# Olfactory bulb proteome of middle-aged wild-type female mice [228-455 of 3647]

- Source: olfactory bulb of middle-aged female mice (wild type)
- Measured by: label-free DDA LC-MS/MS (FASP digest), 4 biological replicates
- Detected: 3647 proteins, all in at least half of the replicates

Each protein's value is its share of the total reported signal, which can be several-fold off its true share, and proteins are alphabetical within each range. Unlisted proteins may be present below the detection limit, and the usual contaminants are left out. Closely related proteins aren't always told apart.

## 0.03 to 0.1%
Gene,Accession
Abcb6,Q9DC29
Abi1,Q8CBW3
Acly,Q91V92
Actg1,P63260
Add2,Q9QYB8
Adh5,P28474
Agap2,Q3UHD9
Aldh2,P47738
Aldh6a1,Q9EQ20
Ampd2,Q9DBT5
Anxa5,P48036
Ap1b1,O35643
Ap2a1,P17426
Ap2a2,P17427
Ap2b1,Q9DBG3
Arpc5l,Q9D898
Asrgl1,Q8C0M9
Atp1b2,P14231
Atp2a2,O55143
Atp5f1d,Q9D3D9
Atp5me,Q06185
Atp6v0d1,P51863
Atp6v1c1,Q9Z1G3
Atp6v1g1,Q9CR51
Atp6v1h,Q8BVE3
Baiap2,Q8BKX1
Bcan,Q61361
Cadm2,Q8BLQ9
Camkv,Q3UHL1
Cand1,Q6ZQ38
Cap1,P40124
Capza2,P47754
Caskin1,Q6P9K8
Cbr1,P48758
Cbx3,P23198
Cct3,P80318
Cct5,P80316
Cct6a,P80317
Cct7,P80313
Cct8,P42932
Cd200,O54901
Cdc42,P60766
Cdv3,Q4VAA2
Cntn1,P12960
Coro1c,Q9WUM4
Cplx1,P63040
Cse1l,Q9ERK4
Csnk2a1,Q60737
Csrp1,P97315
Cst3,P21460
Ctnnb1,Q02248
Cttn,Q60598
Cul2,Q9D4H8
Cyc1,Q9D0M3
Cyrib,Q921M7
Dbnl,Q62418
Dctn2,Q99KJ8
Ddx39b,Q9Z1N5
Dhx9,O70133
Dlg4,Q62108
Dlst,Q9D2G2
Dmtn,Q9WV69
Dmxl2,Q8BPN8
Dstn,Q9R0P5
Eef1a2,P62631
Epb41l2,O70318
Epn1,Q80VP1
Fasn,P19096
Fh,P97807
Fth1,P09528
Fut8,Q9WTS2
Gad1,P48318
Gad2,P48320
Gda,Q9R111
Gm6793,B2RXM2
Gpd2,Q64521
Gpm6a,P35802
Gprin1,Q3UNH4
Gpsm1,Q6IR34
Grb2,Q60631
H1-2,P15864
H2ax,P27661
Hagh,Q99KB8
Hmgb1,P63158
Hnrnpa3,Q8BG05
Hsp90b1,P08113
Hspa12a,Q8K0U4
Hspa5,P20029
Idh3b,Q91VA7
Idh3g,P70404
Impa1,O55023
Kctd12,Q6WVG3
Khdrbs1,Q60749
Khsrp,Q3U0V1
Kiaa0513,Q8R0A7
Kif5b,Q61768
Kpnb1,P70168
L1cam,P11627
Lasp1,Q61792
Ldha,P06151
Macroh2a1,Q9QZQ8
Mag,P20917
Map6d1,Q14BB9
Mapk3,Q63844
Mecp2,Q9Z2D6
Mink1,Q9JM52
Mog,Q61885
Mpp2,Q9WV34
Mpst,Q99J99
Mt1,P02802
Mycbp,Q9EQS3
Myef2,Q8C854
Myl6,Q60605
Myo5a,Q99104
Napb,P28663
Napg,Q9CWZ7
Nbea,Q9EPN1
Ncam2,O35136
Ncl,P09405
Ndrg2,Q9QYG0
Ndufa10,Q99LC3
Ndufa13,Q9ERS2
Ndufa2,Q9CQ75
Ndufa4,Q62425
Ndufa6,Q9CQZ5
Ndufa8,Q9DCJ5
Ndufa9,Q9DC69
Ndufb11,O09111
Ndufb6,Q3UIU2
Ndufb8,Q9D6J5
Ndufc2,Q9CQ54
Ndufs4,Q9CXZ1
Negr1,Q80Z24
Nipsnap1,O55125
Nipsnap2,O55126
Nono,Q99K48
Npepps,Q11011
Nptn,P97300
Nqo1,Q64669
Nrgn,P60761
Ogdhl,E9Q7L0
Oxct1,Q9D0K2
Palm,Q9Z0P4
Park7,Q99LX0
Pcbp1,P60335
Pclo,Q9QYX7
Pcmt1,P23506
Pcsk1n,Q9QXV0
Pdhx,Q8BKZ9
Pdxp,P60487
Pfkl,P12382
Phb2,O35129
Pip4k2a,O70172
Plec,Q9QXS1
Prdx1,P35700
Prdx6,O08709
Prkcb,P68404
Prkce,P16054
Prkcg,P63318
Psma1,Q9R1P4
Ptma,P26350
Ptn,P63089
Pygb,Q8CI94
Pzp,Q61838
Qdpr,Q8BVI4
Rac1,P63001
Ran,P62827
Rhob,P62746
Rp2,Q9EPK2
Rpl12,P35979
Rpl15,Q9CZM2
Rpl18,P35980
Rpl23a,P62751
Rpl26,P61255
Rpl3,P27659
Rpl31,P62900
Rpl34,Q9D1R9
Rpl6,P47911
Rpl7,P14148
Rplp1,P47955
Rps11,P62281
Rps14,P62264
Rps28,P62858
Rps6,P62754
Rps7,P62082
Rps8,P62242
Rpsa,P14206
Rtcb,Q99LF4
Rtn3,Q9ES97
Rtn4,Q99P72
Scamp1,Q8K021
Septin5,Q9Z2Q6
Septin9,Q80UG5
Sf1,Q64213
Sfxn1,Q99JR1
Sfxn5,Q925N0
Sh3bgrl3,Q91VW3
Slc25a11,Q9CR62
Slc25a12,Q8BH59
Slc3a2,P10852
Sncb,Q91ZZ3
Snx3,O70492
St13,Q99L47
Suclg1,Q9WUM5
Syn3,Q8JZP2
Syngr1,O55100
Syngr3,Q8R191
Synj1,Q8CHC4
Tcp1,P11983
Tln2,Q71LX4
Tmod2,Q9JKK7
Tollip,Q9QZ06
Tom1,O88746
Tom1l2,Q5SRX1
Trim28,Q62318
Ttn,A2ASS6
Tuba4a,P68368
Tubb2b,Q9CWF2
Tufm,Q8BFR5
Ube2v1,Q9CZY3
Uqcrb,Q9D855
Vat1,Q62465
Vcan,Q62059
Vdac1,Q60932
Vdac3,Q60931
Vps35,Q9EQH3
Wdr1,O88342
Xirp2,Q4U4S6